## Human aqueous humor in primary angle-closure glaucoma compared with age-related cataract

Aqueous humor was collected during surgery from patients with primary angle-closure glaucoma and from patients with age-related cataract, who served as controls. In angle-closure glaucoma the iris blocks the drainage angle of the eye and raises intraocular pressure. The proteins were measured by label-free shotgun mass spectrometry.

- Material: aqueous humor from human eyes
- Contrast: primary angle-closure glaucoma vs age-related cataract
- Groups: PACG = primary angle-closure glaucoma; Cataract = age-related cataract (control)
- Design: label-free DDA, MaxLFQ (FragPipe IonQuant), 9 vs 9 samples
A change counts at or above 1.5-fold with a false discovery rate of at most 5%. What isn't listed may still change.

Of 140 proteins tested, 1 was higher and none lower in “PACG” than in “Cataract”.

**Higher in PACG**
Gene name	Accession	Protein	Fold change	Consistent replicates	q
ORM1	P02763	Alpha-1-acid glycoprotein 1	2.4x	9/9	0.002

Alpha-1-acid glycoprotein 1 (orosomucoid) is an acute-phase plasma protein. A higher level in aqueous humor may reflect inflammation or a leakier blood-aqueous barrier, not local production.